## Sphinganine

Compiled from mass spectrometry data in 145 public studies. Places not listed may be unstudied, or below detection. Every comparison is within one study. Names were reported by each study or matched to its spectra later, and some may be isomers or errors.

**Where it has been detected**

blood plasma (Homo sapiens)	24 studies
blood serum (Homo sapiens)	12 studies
feces (Homo sapiens)	10 studies
blood serum (Mus musculus)	9 studies
blood plasma (Mus musculus)	7 studies
feces (Mus musculus)	6 studies
liver (Mus musculus)	6 studies
cecal contents (Mus musculus)	5 studies
brain (Mus musculus)	4 studies
lung (Mus musculus)	4 studies
cerebral cortex (Mus musculus)	3 studies
kidney (Mus musculus)	3 studies
heart (Mus musculus)	3 studies
feces (microbial community with Homo sapiens)	3 studies
skeletal muscle (Bos taurus)	2 studies
pancreas (Homo sapiens)	2 studies
liver (Homo sapiens)	2 studies
urine (Homo sapiens)	2 studies
basal ganglia (Mus musculus)	2 studies
cerebellum (Mus musculus)	2 studies
hippocampus (Mus musculus)	2 studies
hypothalamus (Mus musculus)	2 studies
medulla (Mus musculus)	2 studies
midbrain (Mus musculus)	2 studies
olfactory bulb (Mus musculus)	2 studies
pons (Mus musculus)	2 studies
thalamus (Mus musculus)	2 studies
colon contents (Mus musculus)	2 studies
liver (Rattus norvegicus)	2 studies
hippocampus (Rattus norvegicus)	2 studies
right ventricle (Rattus norvegicus)	2 studies
blood plasma (Rattus norvegicus)	2 studies
lung (Rattus norvegicus)	2 studies
cultured cells (Trypanosoma brucei brucei)	2 studies
eggs (Aedes albopictus)	1 study
edible part (Allium cepa)	1 study
merozoites (Babesia divergens)	1 study
whole animal (Caenorhabditis elegans)	1 study
MDCK cells (Canis lupus familiaris)	1 study
edible part (Capsicum annuum)	1 study
edible part (Daucus carota)	1 study
head (Drosophila melanogaster)	1 study
edible part (Fragaria x ananassa)	1 study
melanoma cells (Homo sapiens)	1 study
skeletal muscle (Homo sapiens)	1 study
blood serum (Homo sapiens with Plasmodium falciparum)	1 study
xenograft tumor (Homo sapiens with Mus musculus)	1 study
HOG cells (Homo sapiens)	1 study
brain organoids (Homo sapiens)	1 study
blood (Homo sapiens)	1 study
neutrophils (Homo sapiens)	1 study
thyroid (Homo sapiens)	1 study
fallopian tube epithelial cells (Homo sapiens)	1 study
ovarian cancer cells (Homo sapiens)	1 study
U2OS cells (Homo sapiens)	1 study
iPSC-derived microglia (Homo sapiens)	1 study
saliva (Homo sapiens)	1 study
vitreous humor (Homo sapiens)	1 study
red blood cells (Homo sapiens)	1 study
red blood cells (Homo sapiens with Babesia divergens)	1 study
edible part (Malus domestica)	1 study
ear skin (Mus musculus)	1 study
bone marrow (Mus musculus)	1 study
skeletal muscle (Mus musculus)	1 study
spinal cord (Mus musculus)	1 study
cecal contents (Mus musculus with Clostridioides difficile)	1 study
epididymal adipose tissue (Mus musculus)	1 study
small intestine contents (Mus musculus)	1 study
cecal contents (Mus musculus with Bacteroides thetaiotaomicron with Collinsella aerofaciens with Eubacterium rectale with Parabacteroides distasonis with Edwardsiella tarda)	1 study
cecal contents (Mus musculus with Bacteroides thetaiotaomicron with Collinsella aerofaciens with Eubacterium rectale with Parabacteroides distasonis with Edwardsiella tarda with Clostridium sporogenes)	1 study
cecal contents (Mus musculus with Citrobacter portucalensis)	1 study
feces (Mus musculus with Bacteroides thetaiotaomicron with Collinsella aerofaciens with Eubacterium rectale with Parabacteroides distasonis with Edwardsiella tarda)	1 study
feces (Mus musculus with Bacteroides thetaiotaomicron with Collinsella aerofaciens with Eubacterium rectale with Parabacteroides distasonis with Edwardsiella tarda with Clostridium sporogenes)	1 study
feces (Mus musculus with Citrobacter portucalensis)	1 study
blood serum (Mus musculus with Bacteroides thetaiotaomicron with Collinsella aerofaciens with Eubacterium rectale with Parabacteroides distasonis with Edwardsiella tarda)	1 study
blood serum (Mus musculus with Bacteroides thetaiotaomicron with Collinsella aerofaciens with Eubacterium rectale with Parabacteroides distasonis with Edwardsiella tarda with Clostridium sporogenes)	1 study
blood serum (Mus musculus with Bacteroides thetaiotaomicron)	1 study
blood serum (Mus musculus with Clostridium sporogenes)	1 study
blood serum (Mus musculus with Anaerostipes sp.)	1 study
blood serum (Mus musculus with Citrobacter portucalensis)	1 study
urine (Mus musculus)	1 study
urine (Mus musculus with Bacteroides thetaiotaomicron with Collinsella aerofaciens with Eubacterium rectale with Parabacteroides distasonis with Edwardsiella tarda)	1 study
urine (Mus musculus with Bacteroides thetaiotaomicron with Collinsella aerofaciens with Eubacterium rectale with Parabacteroides distasonis with Edwardsiella tarda with Clostridium sporogenes)	1 study
urine (Mus musculus with Bacteroides thetaiotaomicron)	1 study
urine (Mus musculus with Clostridium sporogenes)	1 study
urine (Mus musculus with Citrobacter portucalensis)	1 study
blood plasma (Mus musculus with Plasmodium chabaudi)	1 study
cecum (Mus musculus with Escherichia coli)	1 study
cecum (Mus musculus)	1 study
Fh1fl/fl cells (Mus musculus)	1 study
Fh1-/- cells (Mus musculus)	1 study
mesenchymal stem cells (Mus musculus)	1 study
spleen B cells (Mus musculus)	1 study
hypothalamus neurons (Mus musculus)	1 study
cultured kidney cells (Mus musculus)	1 study
colon mucosa (Mus musculus)	1 study
bladder (Mus musculus)	1 study
quadriceps muscle (Mus musculus)	1 study
pancreas (Mus musculus)	1 study
spleen (Mus musculus)	1 study
thymus (Mus musculus)	1 study
tongue (Mus musculus)	1 study
retina (Mus musculus)	1 study
choroid/RPE (Mus musculus)	1 study
paw skin (Mus musculus)	1 study
stomach contents (Mus musculus)	1 study
proximal small intestine contents (Mus musculus)	1 study
mid small intestine contents (Mus musculus)	1 study
distal small intestine contents (Mus musculus)	1 study
bronchoalveolar lavage fluid (Mus musculus)	1 study
CD8+ T cells (Mus musculus)	1 study
gastrocnemius muscle (Mus musculus)	1 study
CD4+ T cells (Mus musculus)	1 study
portal vein plasma (Mus musculus)	1 study
small cell lung cancer cells (Mus musculus)	1 study
cortex (Mus musculus)	1 study
edible part (Musa acuminata)	1 study
edible part (Ocimum basilicum)	1 study
fruit (Phoenix dactylifera)	1 study
edible part (Prunus persica)	1 study
amniotic fluid (Rattus norvegicus)	1 study
blood serum (Rattus norvegicus)	1 study
cortex (Rattus norvegicus)	1 study
hypothalamus (Rattus norvegicus)	1 study
gastrocnemius muscle (Rattus norvegicus)	1 study
skeletal muscle (vastus lateralis) (Rattus norvegicus)	1 study
heart (Rattus norvegicus)	1 study
kidney (Rattus norvegicus)	1 study
adrenal gland (Rattus norvegicus)	1 study
colon (Rattus norvegicus)	1 study
spleen (Rattus norvegicus)	1 study
ovary (Rattus norvegicus)	1 study
small intestine (Rattus norvegicus)	1 study
brown adipose tissue (Rattus norvegicus)	1 study
white adipose tissue (Rattus norvegicus)	1 study
vena cava (Rattus norvegicus)	1 study
adult female worms (Schistosoma mansoni)	1 study
edible part (Solanum lycopersicum)	1 study
edible part (Zea mays)	1 study
small intestine lumen (microbial community with Homo sapiens)	1 study
stool (microbial community with Homo sapiens)	1 study

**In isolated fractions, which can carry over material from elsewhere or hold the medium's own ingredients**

leaf, apoplastic fluid (Arabidopsis thaliana)	1 study
corpus luteum, lipid droplets (Bos taurus)	1 study
erythrocyte culture medium, culture medium (Homo sapiens with Babesia divergens)	1 study
spinal cord, myelin (Mus musculus)	1 study
mesenchymal stem cells, cytosol (Mus musculus)	1 study
mesenchymal stem cells, mitochondria (Mus musculus)	1 study

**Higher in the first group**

EDTA blood plasma of 10-month-old male db/db mice vs EDTA blood plasma of 10-month-old male db/m mice | db/db diabetic vs db/m control, both at daytime (ZT5) | 2.3× (n=4)
blood plasma of adult intensive care unit patients | septic shock with gram-negative bloodstream infection vs ICU controls | 2.8× (n=21)
serum of adult mice | acute 5% CCl4 (single dose) vs olive oil control | 1.5× (n=6)
blood serum of female BALB/c nude mice bearing MDA-MB-231 breast cancer xenografts | 5-fluorouracil vs untreated | 3.4× (n=5)
serum of male student race walkers | immediately after race walking vs before exercise | 1.9× (n=19)
serum of male C57BL/6 STAM-model mice at 7 weeks of age | STZ plus high-fat diet (STAM) vs control at 7 weeks of age | 1.7× (n=5)
human BT-549 breast cancer cells | compound Q2 (48 h) vs control | 8× (n=6)
cecal contents of male 129S6 mice fed a high-fat diet vs cecal contents of male C57BL/6J mice fed a high-fat diet | 129S6 vs C57BL/6J | 3.1× (n=6)
cultured bloodstream-form Trypanosoma brucei brucei strain 427 cells | MMV689029 (0.5 µM, 5 h) vs DMSO | 1.9× (n=4)
culture supernatant of human A+ erythrocyte cultures | Babesia divergens infection vs uninfected | quantified only in Infected medium (n=5)
stool of healthy adult volunteers | exclusive enteral nutrition diet vs omnivore diet | 1.7× (n=10)
feces of mice | acute 5% CCl4 (single dose) vs olive oil control | 1.7× (n=6)
feces of adult male C57BL/6 mice | specific pathogen free microbiota vs germ-free | 1.8× (n=6)
heart of symptomatic mice | CHCHD10 S59L/+ knock-in vs wild type | 1.9× (n=12)
kidneys of newborn (P0) mice | prenatal rapamycin vs vehicle in Tsc1 knockout | 1.6× (n=5)
liver biopsies from human patients | NASH vs normal liver | 1.6× (n=20)
liver of mice | acute 1% CCl4 vs olive oil control | 1.5× (n=6)
liver of mice | acute 5% CCl4 vs olive oil control | 2.8× (n=6)
liver of adult male C57BL/6J mice | high fat diet vs low fat diet, both with vehicle | 1.7× (n=10)
liver of female C57BL/6NCrl mice | 24-month-old vs 3-month-old | 1.5× (n=7)
lungs of adult female C57BL/6 mice | hyperoxia (>95% O2) vs room air, saline-treated | 3.8× (n=3)
human MDA-MB-231 breast cancer cells | p38 gamma knockdown vs scrambled control | 2.8× (n=10)
bone marrow mesenchymal stem cells from mouse, commercially obtained, cultured | hypoxia vs normoxia | 2.8× (n=4)
cytosolic fraction of mouse bone marrow mesenchymal stem cells, cultured | hypoxia vs normoxia | 5.1× (n=4)
mitochondrial fraction of mouse bone marrow mesenchymal stem cells, cultured | hypoxia vs normoxia | 1.9× (n=4)
thioglycollate-elicited peritoneal macrophages of male mice | high cholesterol/high fat diet vs normal diet, both wild type | 1.8× (n=9)
thioglycollate-elicited peritoneal macrophages of male mice | high cholesterol/high fat diet vs normal diet, both Ldlr knockout | 1.9× (n=9)
right ventricular free wall of adult male rats | monocrotaline with vehicle vs control | 2.2× (n=10)
splenic B cells isolated from mice | SCAP knockout vs wild type, anti-CD40 24 h | 3.5× (n=4)

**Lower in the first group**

blood plasma of adults with stable chronic kidney disease stages III-V not on dialysis | Arabic gum vs placebo | 2.2× (n=86)
serum of adult mice | chronic 1% CCl4 vs olive oil control | 2× (n=6)
serum of adult mice | chronic 5% CCl4 vs olive oil control | 1.7× (n=6)
blood serum of female BALB/c nude mice bearing MDA-MB-231 breast cancer xenografts | doxorubicin plus 5-fluorouracil vs untreated | 3.4× (n=5)
human iPSC-derived brain organoids | PTEN, TP53, CDKN2A and CDKN2B knockout vs wild type, both 1 month old | 2.4× (n=5)
cecal content of cefoperazone-treated adult C57BL/6 mice | 12 h after C. difficile challenge vs before challenge | 2.4× (n=7)
cecal content of cefoperazone-treated adult C57BL/6 mice | 24 h after C. difficile challenge vs before challenge | 1.6× (n=7)
luminal contents of the cecum of C57BL/6 mice | amoxicillin vs vehicle | 5.1× (n=6)
luminal contents of the colon of C57BL/6 mice | amoxicillin vs vehicle | 3.2× (n=5)
cultured bloodstream-form Trypanosoma brucei brucei strain 427 cells | MIPS15 (1 µM, 5 h) vs DMSO | 2.9× (n=4)
feces of infants and young children | age 2 months vs birth | 3.4× (n=40)
feces of female C57BL/6J mice bearing subcutaneous tumors | grain-based chow vs low-fiber purified diet, both with anti-PD-1 | 33× (n=6)
feces of female C57BL/6J mice bearing subcutaneous tumors | high-cellulose purified diet vs low-fiber purified diet, both with anti-PD-1 | 6.6× (n=6)
feces of female C57BL/6J mice bearing subcutaneous tumors | high-cellulose purified diet with 1.9% inulin vs low-fiber purified diet, both with anti-PD-1 | 2.4× (n=6)
feces of female C57BL/6J mice bearing subcutaneous tumors | high-cellulose purified diet with 8% inulin vs low-fiber purified diet, both with anti-PD-1 | 3.5× (n=6)
human HCT-116 colorectal cancer cells | MGB30 (24 h) vs untreated | 2.2× (n=4)
human HCT-116 colorectal cancer cells | MGB32 (24 h) vs untreated | 2.2× (n=4)
human HCT-116 colorectal cancer cells, aqueous-phase metabolite extract | anoxia (0.1% O2) vs normoxia (21% O2) | 5.4× (n=10)
human HCT-116 colorectal cancer cells, aqueous-phase metabolite extract | anoxia (0.1% O2) vs hypoxia (2% O2) | 11× (n=10)
right ventricular free wall of adult male rats | SC144 vs vehicle, both in monocrotaline rats | 1.8× (n=10)

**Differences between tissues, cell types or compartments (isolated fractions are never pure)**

Mus musculus blood plasma | portal vein plasma vs cardiac plasma, both on chow diet | 1.8× higher (n=8)
Mus musculus | portal vein vs cardiac plasma, 129S1 mice | 2.9× lower (n=6)
Mus musculus | portal vein vs cardiac plasma, 129S6 mice | 2.4× lower (n=6)